Proteome of an isoprenol-producing Pseudomonas putida KT2440 control strain (1 to 277 of 1665)

Pseudomonas putida KT2440 is a soil bacterium used as a host for making chemicals. Here it was engineered to produce isoprenol, a precursor of a sustainable aviation fuel blendstock. CRISPR interference, in which a catalytically inactive Cas protein guided by RNA blocks transcription, was used to knock down combinations of host genes to raise titer. This control strain is the reference against which those knockdown strains were compared.

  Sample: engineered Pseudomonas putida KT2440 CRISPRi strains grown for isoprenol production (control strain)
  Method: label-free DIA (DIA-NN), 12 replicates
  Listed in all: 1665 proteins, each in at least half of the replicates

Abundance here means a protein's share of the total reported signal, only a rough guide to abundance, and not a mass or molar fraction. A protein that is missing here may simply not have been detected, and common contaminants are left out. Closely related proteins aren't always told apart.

  tufB – Elongation factor Tu-B — 42000 ppm
  groEL – Chaperonin GroEL — 25000 ppm
  dnaK – Chaperone protein DnaK — 21000 ppm
  fusA – Elongation factor G 1 — 19000 ppm
  sucC – Succinate--CoA ligase [ADP-forming] subunit beta — 13000 ppm
  rpsA – 30S ribosomal protein S1 — 13000 ppm
  oprF – Outer membrane protein OprF — 10000 ppm
  rpoC – DNA-directed RNA polymerase subunit beta' — 9400 ppm
  aceE – Pyruvate dehydrogenase E1 component — 9200 ppm
  atpA – ATP synthase subunit alpha — 9000 ppm
  atpD – ATP synthase subunit beta — 8900 ppm
  rpoB – DNA-directed RNA polymerase subunit beta — 8800 ppm
  rplE – Large ribosomal subunit protein uL5 — 8600 ppm
  tsf – Elongation factor Ts — 8400 ppm
  acnB – Aconitate hydratase B — 8200 ppm
  rplB – Large ribosomal subunit protein uL2 — 7100 ppm
  htpG – Chaperone protein HtpG — 7100 ppm
  rpsD – Small ribosomal subunit protein uS4 — 7000 ppm
  ilvC – Ketol-acid reductoisomerase (NADP(+)) — 6700 ppm
  rplA – Large ribosomal subunit protein uL1 — 6400 ppm
  pnp – Polyribonucleotide nucleotidyltransferase — 6300 ppm
  pedE – Quinoprotein alcohol dehydrogenase PedE — 6300 ppm
  rpsB – Small ribosomal subunit protein uS2 — 6300 ppm
  glnA – Glutamine synthetase — 6300 ppm
  sucD – Succinyl-CoA ligase — 6200 ppm
  PP_2680 – Aldehyde dehydrogenase family protein — 6200 ppm
  rpsG – Small ribosomal subunit protein uS7 — 6100 ppm
  rplC – Large ribosomal subunit protein uL3 — 6100 ppm
  kgdA – 2-oxoglutarate dehydrogenase, E1 component — 5700 ppm
  PP_4012 – Isocitrate dehydrogenase, NADP-dependent, monomeric-type — 5500 ppm
  oprI – Outer membrane lipoprotein OprI — 5200 ppm
  rplD – Large ribosomal subunit protein uL4 — 5200 ppm
  rplP – Large ribosomal subunit protein uL16 — 5100 ppm
  PP_3443 – Glyceraldehyde-3-phosphate dehydrogenase, putative — 5000 ppm
  lpdG – Dihydrolipoyl dehydrogenase — 4900 ppm
  rplF – Large ribosomal subunit protein uL6 — 4800 ppm
  rplJ – Large ribosomal subunit protein uL10 — 4800 ppm
  rplY – Large ribosomal subunit protein bL25 — 4700 ppm
  PP_0397 – Protein kinase — 4600 ppm
  rpoA – DNA-directed RNA polymerase subunit alpha — 4600 ppm
  tig – Trigger factor — 4600 ppm
  kgdB – Dihydrolipoyllysine-residue succinyltransferase component of 2-oxoglutarate dehydrogenase complex — 4600 ppm
  rplO – Large ribosomal subunit protein uL15 — 4600 ppm
  rpsI – Small ribosomal subunit protein uS9 — 4500 ppm
  fliC – Flagellin — 4400 ppm
  rplL – Large ribosomal subunit protein bL12 — 4300 ppm
  aceF – Acetyltransferase component of pyruvate dehydrogenase complex — 4200 ppm
  rpsC – Small ribosomal subunit protein uS3 — 4100 ppm
  PP_1084 – Antioxidant, AhpC/Tsa family — 4100 ppm
  eda – 2-dehydro-3-deoxyphosphogluconate aldolase/4-hydroxy-2-oxoglutarate aldolase — 3800 ppm
  clpB – Chaperone protein ClpB — 3800 ppm
  rpsE – Small ribosomal subunit protein uS5 — 3700 ppm
  oprD – Porin D — 3700 ppm
  rplS – Large ribosomal subunit protein bL19 — 3600 ppm
  infB – Translation initiation factor IF-2 — 3600 ppm
  gltB – Glutamate synthase, large subunit — 3600 ppm
  maeB – Malic enzyme — 3600 ppm
  carB – Carbamoyl phosphate synthase large chain — 3500 ppm
  PP_5044 – GTP-binding protein TypA/BipA — 3400 ppm
  PP_5234 – Nitrogen regulatory protein P-II — 3400 ppm
  rpsJ – Small ribosomal subunit protein uS10 — 3400 ppm
  rplU – Large ribosomal subunit protein bL21 — 3300 ppm
  rpsF – Small ribosomal subunit protein bS6 — 3300 ppm
  pal – Peptidoglycan-associated lipoprotein — 3300 ppm
  purL – Phosphoribosylformylglycinamidine synthase — 3300 ppm
  acsA1 – Acetyl-coenzyme A synthetase 1 — 3300 ppm
  oprB-1 – Porin B — 3300 ppm
  rpsH – Small ribosomal subunit protein uS8 — 3300 ppm
  hupB – DNA-binding protein HU-beta — 3300 ppm
  rplN – Large ribosomal subunit protein uL14 — 3200 ppm
  argG – Argininosuccinate synthase — 3200 ppm
  ndk – Nucleoside diphosphate kinase — 3200 ppm
  rplI – Large ribosomal subunit protein bL9 — 3100 ppm
  rne – Ribonuclease E — 3100 ppm
  rpsQ – Small ribosomal subunit protein uS17 — 3000 ppm
  ppsA – Phosphoenolpyruvate synthase — 3000 ppm
  gap-2 – Glyceraldehyde-3-phosphate dehydrogenase — 3000 ppm
  aceA – Isocitrate lyase — 2900 ppm
  groES – Co-chaperonin GroES — 2900 ppm
  PP_1015 – Sugar ABC transporter, periplasmic sugar-binding protein — 2900 ppm
  hslU – ATP-dependent protease ATPase subunit HslU — 2900 ppm
  edd – 6-phosphogluconate dehydratase — 2900 ppm
  gltA – Citrate synthase — 2900 ppm
  oprH – Outer membrane protein H1 — 2800 ppm
  secA – Protein translocase subunit SecA — 2800 ppm
  rplM – Large ribosomal subunit protein uL13 — 2800 ppm
  sdhB – Succinate dehydrogenase, iron-sulfur protein — 2800 ppm
  sdhA – Succinate dehydrogenase flavoprotein subunit — 2800 ppm
  rpsM – Small ribosomal subunit protein uS13 — 2800 ppm
  PP_1366 – Transcriptional regulator MvaT, P16 subunit — 2800 ppm
  zwf-1 – Glucose-6-phosphate 1-dehydrogenase — 2700 ppm
  leuA – 2-isopropylmalate synthase — 2700 ppm
  rpsK – Small ribosomal subunit protein uS11 — 2700 ppm
  rplR – Large ribosomal subunit protein uL18 — 2700 ppm
  efp – Elongation factor P — 2700 ppm
  purA – Adenylosuccinate synthetase — 2700 ppm
  rplX – Large ribosomal subunit protein uL24 — 2600 ppm
  rpsP – Small ribosomal subunit protein bS16 — 2600 ppm
  aspS – Aspartate--tRNA(Asp/Asn) ligase — 2500 ppm
  rplT – Large ribosomal subunit protein bL20 — 2500 ppm
  ileS – Isoleucine--tRNA ligase — 2500 ppm
  cysNC – Sulfate adenylyltransferase subunit 1 — 2400 ppm
  rplK – Large ribosomal subunit protein uL11 — 2400 ppm
  cspA-2 – Cold shock protein CspA — 2400 ppm
  PP_4473 – Aspartate kinase — 2400 ppm
  tyrB-1 – Aromatic-amino-acid aminotransferase — 2400 ppm
  aapJ – General amino acid ABC transporter, periplasmic binding protein — 2400 ppm
  alaS – Alanine--tRNA ligase — 2300 ppm
  rho – Transcription termination factor Rho — 2300 ppm
  nusA – Transcription termination/antitermination protein NusA — 2300 ppm
  leuS – Leucine--tRNA ligase — 2200 ppm
  cysI – Sulphite reductase hemoprotein, beta subunit — 2200 ppm
  lysS – Lysine--tRNA ligase — 2200 ppm
  ilvD – Dihydroxy-acid dehydratase — 2100 ppm
  tktA – Transketolase — 2100 ppm
  rpsL – Small ribosomal subunit protein uS12 — 2100 ppm
  deaD – ATP-dependent RNA helicase DeaD — 2100 ppm
  glyA2 – Serine hydroxymethyltransferase 2 — 2100 ppm
  valS – Valine--tRNA ligase — 2000 ppm
  gap-1 – Glyceraldehyde-3-phosphate dehydrogenase — 2000 ppm
  pykA – Pyruvate kinase — 2000 ppm
  acpP – Acyl carrier protein — 2000 ppm
  accC-2 – Acetyl-CoA carboxylase, biotin carboxylase — 2000 ppm
  rpsU – Small ribosomal subunit protein bS21 — 2000 ppm
  fda – Fructose-1,6-bisphosphate aldolase — 1900 ppm
  ilvB – Acetolactate synthase — 1900 ppm
  PP_0897 – Fumarate hydratase, class I — 1900 ppm
  rpsR – Small ribosomal subunit protein bS18 — 1900 ppm
  rplQ – Large ribosomal subunit protein bL17 — 1900 ppm
  rpmB – Large ribosomal subunit protein bL28 — 1900 ppm
  arcA – Arginine deiminase — 1900 ppm
  nuoG – NADH-quinone oxidoreductase subunit G — 1800 ppm
  rplV – Large ribosomal subunit protein uL22 — 1800 ppm
  rpmC – Large ribosomal subunit protein uL29 — 1800 ppm
  oadA – Oxaloacetate decarboxylase, alpha subunit — 1800 ppm
  rpsN – Small ribosomal subunit protein uS14 — 1800 ppm
  pgl – 6-phosphogluconolactonase — 1800 ppm
  clpX – ATP-dependent Clp protease ATP-binding subunit ClpX — 1800 ppm
  gmd – GDP-mannose 4,6-dehydratase — 1800 ppm
  mmsA-2 – Methylmalonate semialdehyde dehydrogenase — 1800 ppm
  rpmA – Large ribosomal subunit protein bL27 — 1700 ppm
  atpF – ATP synthase subunit b — 1700 ppm
  PP_4201 – Electron transfer flavoprotein, alpha subunit — 1700 ppm
  gntP – Gluconate transporter — 1700 ppm
  PP_4202 – Electron transfer flavoprotein, beta subunit — 1700 ppm
  eno – Enolase — 1600 ppm
  PP_1018 – Sugar ABC transporter, ATP-binding subunit — 1600 ppm
  ppa – Inorganic pyrophosphatase — 1600 ppm
  oprQ – Outer membrane protein OprE3 — 1600 ppm
  PP_1099 – Cold-shock domain family protein — 1600 ppm
  pyrG – CTP synthase — 1600 ppm
  purB – Adenylosuccinate lyase — 1600 ppm
  leuB – 3-isopropylmalate dehydrogenase — 1500 ppm
  mreB – Rod shape-determining protein MreB — 1500 ppm
  kguD – 2-ketogluconate 6-phosphate reductase — 1500 ppm
  rpoD – RNA polymerase sigma factor RpoD — 1500 ppm
  rplW – Large ribosomal subunit protein uL23 — 1500 ppm
  PP_2080 – NAD-specific glutamate dehydrogenase — 1500 ppm
  bfr – Ferroxidase — 1500 ppm
  glyS – Glycine--tRNA ligase beta subunit — 1400 ppm
  guaA – GMP synthase [glutamine-hydrolyzing] — 1400 ppm
  pepA – Probable cytosol aminopeptidase — 1400 ppm
  ibpA – Heat-shock protein IbpA — 1400 ppm
  lon-2 – Lon protease — 1400 ppm
  recA – Protein RecA — 1400 ppm
  leuC – 3-isopropylmalate dehydratase large subunit — 1400 ppm
  oprE – Porin E — 1400 ppm
  PP_2928 – Saccharopine dehydrogenase — 1400 ppm
  infC – Translation initiation factor IF-3 — 1400 ppm
  thrS – Threonine--tRNA ligase — 1400 ppm
  prs – Ribose-phosphate pyrophosphokinase — 1300 ppm
  trpB – Tryptophan synthase beta chain — 1300 ppm
  pqqC – Pyrroloquinoline-quinone synthase — 1300 ppm
  metG – Methionine--tRNA ligase — 1300 ppm
  serA – D-3-phosphoglycerate dehydrogenase — 1300 ppm
  ribH – 6,7-dimethyl-8-ribityllumazine synthase — 1300 ppm
  dapB – 4-hydroxy-tetrahydrodipicolinate reductase — 1300 ppm
  sodB – Superoxide dismutase [Fe] — 1300 ppm
  PP_0674 – ABC transporter, ATP-binding protein — 1300 ppm
  hupN – DNA-binding protein HU, form N — 1200 ppm
  proS – Proline--tRNA ligase — 1200 ppm
  nuoC – NADH-quinone oxidoreductase subunit C/D — 1200 ppm
  ilvE – Branched-chain-amino-acid aminotransferase — 1200 ppm
  argS – Arginine--tRNA ligase — 1200 ppm
  potF-2 – Putrescine ABC transporter, periplasmic putrescine-binding protein — 1200 ppm
  prlC – Oligopeptidase A — 1200 ppm
  rpsS – Small ribosomal subunit protein uS19 — 1200 ppm
  atpG – ATP synthase gamma chain — 1200 ppm
  kguK – 2-ketogluconate kinase — 1200 ppm
  purH – Bifunctional purine biosynthesis protein PurH — 1200 ppm
  pheT – Phenylalanine--tRNA ligase beta subunit — 1200 ppm
  lon-1 – Lon protease — 1200 ppm
  hfq – RNA-binding protein Hfq — 1200 ppm
  PP_3089 – Type VI secretion system effector, Hcp1 family — 1200 ppm
  pgk – Phosphoglycerate kinase — 1200 ppm
  ftsH – ATP-dependent zinc metalloprotease FtsH — 1200 ppm
  PP_1071 – Amino acid ABC transporter, periplasmic amino acid-binding protein — 1200 ppm
  ilvN – Acetolactate synthase, small subunit — 1200 ppm
  argD – Acetylornithine aminotransferase — 1200 ppm
  guaB – Inosine-5'-monophosphate dehydrogenase — 1100 ppm
  ppiB – Peptidyl-prolyl cis-trans isomerase — 1100 ppm
  accC-1 – Acetyl-CoA carboxylase, biotin carboxylase — 1100 ppm
  fabV – Enoyl-[acyl-carrier-protein] reductase [NADH] — 1100 ppm
  PP_3379 – Epimerase KguE, putative — 1100 ppm
  prc – Tail-specific protease prc — 1100 ppm
  vacB – Ribonuclease R — 1100 ppm
  thrC – Threonine synthase — 1100 ppm
  grpE – Protein GrpE — 1100 ppm
  fabB – 3-oxoacyl-(Acyl-carrier-protein) synthase I — 1100 ppm
  arcB – Ornithine carbamoyltransferase, catabolic — 1100 ppm
  rhlE – ATP-dependent RNA helicase RhlE — 1100 ppm
  purF – Amidophosphoribosyltransferase — 1100 ppm
  PP_4867 – Branched-chain amino acid ABC transporter, periplasmic amino acid-binding protein — 1100 ppm
  adk – Adenylate kinase — 1000 ppm
  murA – UDP-N-acetylglucosamine 1-carboxyvinyltransferase — 1000 ppm
  glgP – Alpha-1,4 glucan phosphorylase — 1000 ppm
  suhB – Extragenic suppressor protein SuhB — 1000 ppm
  PP_1478 – Xenobiotic reductase, putative — 1000 ppm
  hisS – Histidine--tRNA ligase — 1000 ppm
  nrdA – Ribonucleoside-diphosphate reductase — 1000 ppm
  argH – Argininosuccinate lyase — 1000 ppm
  leuD – 3-isopropylmalate dehydratase small subunit — 1000 ppm
  rpsT – Small ribosomal subunit protein bS20 — 1000 ppm
  tyrB-2 – Aromatic-amino-acid aminotransferase — 990 ppm
  mqo1 – Probable malate:quinone oxidoreductase 1 — 950 ppm
  iscS – Cysteine desulfurase IscS — 940 ppm
  davD – Glutarate-semialdehyde dehydrogenase — 940 ppm
  pyrC – Dihydroorotase — 930 ppm
  fbp – Fructose-1,6-bisphosphatase class 1 — 930 ppm
  PP_0985 – Cold-shock domain family protein — 920 ppm
  gyrA – DNA gyrase subunit A — 920 ppm
  fabG – 3-oxoacyl-(Acyl-carrier-protein) reductase — 910 ppm
  clpA – ATP-dependent Clp protease, ATP-binding subunit ClpA — 900 ppm
  trpA – Tryptophan synthase alpha chain — 890 ppm
  tolB – Tol-Pal system protein TolB — 890 ppm
  PP_2304 – Peptidylprolyl isomerase — 880 ppm
  relA – GTP pyrophosphokinase — 880 ppm
  frr – Ribosome-recycling factor — 880 ppm
  dapD – 2,3,4,5-tetrahydropyridine-2,6-dicarboxylate N-succinyltransferase — 870 ppm
  hflC – Protein HflC — 870 ppm
  sthA – Soluble pyridine nucleotide transhydrogenase — 870 ppm
  bamB – Outer membrane protein assembly factor BamB — 870 ppm
  ntrC – Two-component response regulator NtrC — 860 ppm
  rpsO – Small ribosomal subunit protein uS15 — 860 ppm
  cynT – Carbonic anhydrase — 850 ppm
  fklB-2 – Peptidyl-prolyl cis-trans isomerase — 850 ppm
  secY – Protein translocase subunit SecY — 850 ppm
  lpxC – UDP-3-O-acyl-N-acetylglucosamine deacetylase — 840 ppm
  PP_5303 – Endoribonuclease — 840 ppm
  phoP – Transcriptional regulatory protein PhoP — 840 ppm
  purC – Phosphoribosylaminoimidazole-succinocarboxamide synthase — 830 ppm
  dacA – D-alanyl-D-alanine carboxypeptidase — 830 ppm
  braC – Branched-chain amino acid ABC transporter, periplasmic amino acid-binding protein — 820 ppm
  dnaJ – Chaperone protein DnaJ — 820 ppm
  PP_1786 – Glycosyl transferase, putative — 820 ppm
  pmbA – PmbA protein — 820 ppm
  PP_0541 – Acetyltransferase, GNAT family — 800 ppm
  PP_4532 – ATP-dependent RNA helicase, DEAD box family — 800 ppm
  tpx – Probable thiol peroxidase — 790 ppm
  dnaN – Beta sliding clamp — 790 ppm
  nusG – Transcription termination/antitermination protein NusG — 790 ppm
  PP_1131 – Outer membrane lipoprotein, putative — 790 ppm
  pepN – Aminopeptidase N — 780 ppm
  PP_1238 – Lipoprotein, putative — 780 ppm
  PP_0680 – ATP-dependent protease, putative — 780 ppm
  PP_0817 – Aminotransferase, class I — 780 ppm
  cheW – Purine-binding chemotaxis protein CheW — 770 ppm
  hslV – ATP-dependent protease subunit HslV — 770 ppm
  trpE – Anthranilate synthase, component I — 760 ppm
  nuoF – NADH dehydrogenase I, F subunit — 760 ppm
  asd – Aspartate-semialdehyde dehydrogenase — 740 ppm
  PP_1291 – PhoH family protein — 740 ppm
  secD – Protein translocase subunit SecD — 740 ppm
  serS – Serine--tRNA ligase — 730 ppm
  ftsA – Cell division protein ftsA — 730 ppm
  bamA – Outer membrane protein assembly factor BamA — 720 ppm
  carA – Carbamoyl phosphate synthase small chain — 720 ppm

Translation elongation factors, the GroEL and DnaK chaperones, RNA polymerase, ribosomal proteins and enzymes of pyruvate oxidation and the TCA cycle lead the list, as expected for growing bacteria. The calcium-dependent quinoprotein alcohol dehydrogenase PedE ranks high, while its lanthanide-dependent counterpart PedH is far lower; these periplasmic enzymes oxidize alcohols and may act on the product. Flagellin is also abundant. Values are each protein's share of the total measured protein signal, not absolute amounts.